## Carboxymethylenebutenolidase homolog (cmbl), Danio rerio

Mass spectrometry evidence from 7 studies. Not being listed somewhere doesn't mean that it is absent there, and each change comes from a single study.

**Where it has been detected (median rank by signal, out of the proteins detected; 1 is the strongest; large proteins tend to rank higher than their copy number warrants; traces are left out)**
liver  no. 220 of 5200 (1 study)
PAC2 cells  no. 1200 of 6400 (1 study)
eye  no. 1300 of 2700 (1 study)
sperm  no. 2000 of 4700 (1 study)
atrium  no. 2500 of 5300 (1 study)
ventricle  no. 2600 of 5000 (1 study)
larval trunk  no. 3600 of 5700 (1 study)

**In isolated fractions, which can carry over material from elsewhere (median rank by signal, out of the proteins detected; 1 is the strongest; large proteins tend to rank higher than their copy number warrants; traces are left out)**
lens, cortex  no. 390 of 1600 (1 study)